## N5-Methylglutamine

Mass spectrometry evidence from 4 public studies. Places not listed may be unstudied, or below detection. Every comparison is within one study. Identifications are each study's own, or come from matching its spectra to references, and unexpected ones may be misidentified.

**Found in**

• kidney (Mus musculus) [1 study]
• feces (Mus musculus) [1 study]
• liver (Rattus norvegicus) [1 study]

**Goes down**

• heat-killed E. coli (18 h) vs untreated, in RagA knockout, in bone marrow-derived macrophages from tamoxifen-induced Cre RagA knockout mice: 2-fold (n=6)
• high-cellulose purified diet vs low-fiber purified diet, both with anti-PD-1, in feces of female C57BL/6J mice bearing subcutaneous tumors: 2.1-fold (n=6)
• involution day 4 vs lactation day 10, in liver of female rats: 1.7-fold (n=4)
• involution day 6 vs lactation day 10, in liver of female rats: 1.7-fold (n=5)
• involution day 8 vs lactation day 10, in liver of female rats: 1.8-fold (n=5)